# mb Myoglobin, Danio rerio

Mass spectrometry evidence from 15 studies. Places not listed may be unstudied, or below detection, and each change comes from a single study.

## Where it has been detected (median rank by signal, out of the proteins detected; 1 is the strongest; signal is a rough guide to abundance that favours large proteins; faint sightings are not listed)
ventricle [rank 2 of 5000 (1 study)]
atrium [rank 4 of 5300 (1 study)]
heart ventricle [rank 2 of 440 (1 study)]
heart [rank 4 of 1200 (1 study)]
heart atrium [rank 4 of 830 (1 study)]
eye [rank 74 of 1700 (2 studies, 35 to 110)]
liver [rank 180 of 3000 (2 studies, 62 to 290)]
brain [rank 160 of 800 (1 study)]
gut [rank 130 of 480 (1 study)]
larva [rank 460 of 6000 (1 study)]
endothelial cells [rank 1000 of 2000 (1 study)]
larval trunk [rank 2100 of 5700 (1 study)]
embryo [rank 2200 of 4600 (2 studies, 780 to 3600)]

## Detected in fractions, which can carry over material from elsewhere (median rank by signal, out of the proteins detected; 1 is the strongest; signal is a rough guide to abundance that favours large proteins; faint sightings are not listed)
heart ventricle, half-decellularized extracellular matrix [rank 5 of 370 (1 study)]
heart ventricle, decellularized extracellular matrix [rank 13 of 360 (1 study)]

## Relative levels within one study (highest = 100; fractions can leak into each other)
fractions of heart ventricle: whole 100, half-decellularized extracellular matrix 31, decellularized extracellular matrix 8